## atp6v1h (V-type proton ATPase subunit H) in Xenopus tropicalis [B7ZSW8]

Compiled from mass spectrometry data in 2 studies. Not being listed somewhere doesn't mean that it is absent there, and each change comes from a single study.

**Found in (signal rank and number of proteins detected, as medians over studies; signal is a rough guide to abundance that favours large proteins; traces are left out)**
* embryo; #450 of 1900 (1 study)
* back skin; #1200 of 2100 (1 study)
* toe tip; #1500 of 2300 (1 study)